Title: DDX24 ATP-dependent RNA helicase in Sus scrofa

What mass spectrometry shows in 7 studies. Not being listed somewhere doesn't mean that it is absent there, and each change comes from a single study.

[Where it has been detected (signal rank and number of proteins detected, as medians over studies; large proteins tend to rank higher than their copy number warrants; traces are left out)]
longissimus dorsi muscle; rank 1100 of 5100 (1 study)
peripheral blood mononuclear cells; rank 1400 of 2800 (1 study)
pancreatic ductal organoids; rank 3200 of 8300 (1 study)
granulosa cells; rank 2800 of 4300 (1 study)
pancreas; rank 4200 of 6500 (2 studies, 4000 to 4300)
anterior pituitary cells; rank 4400 of 6400 (1 study)

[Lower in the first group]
longissimus dorsi muscle of large-body Lijiang pigs; 6 months vs 0 months old, large-body Lijiang pigs: quantified only in large 0 mo (n=3)